# Rattus norvegicus Mitochondrial rRNA methyltransferase 3 (Mrm3) [D3ZQG0]

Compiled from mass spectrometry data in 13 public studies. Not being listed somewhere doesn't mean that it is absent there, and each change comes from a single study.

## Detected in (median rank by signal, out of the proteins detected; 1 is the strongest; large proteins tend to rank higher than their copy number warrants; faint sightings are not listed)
• heart — #2500 of 6500 (2 studies, 2100 to 2900)
• cerebellar white matter — #2200 of 4900 (1 study)
• cerebellum molecular layer — #2600 of 5100 (1 study)
• spinal cord — #3100 of 6900 (2 studies, 2200 to 3900)
• heart left ventricle — #2200 of 3600 (2 studies, 2100 to 2400)
• NR8383 cells — #3100 of 6000 (1 study)
• heart primordium — #3900 of 7200 (1 study)
• INS-1 cells — #3500 of 5000 (1 study)
• primitive heart tube — #4200 of 7100 (1 study)
• hippocampus — #5000 of 8500 (2 studies, 3800 to 6100)
• INS-1E cells — #5700 of 10000 (1 study)

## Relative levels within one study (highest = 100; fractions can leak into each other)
• fractions of INS-1E cells: membranes 100, nucleus 42, whole 28

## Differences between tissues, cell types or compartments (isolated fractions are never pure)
• membrane fraction vs total lysate [Rattus norvegicus INS-1E cells]: 2.8x higher (n=3)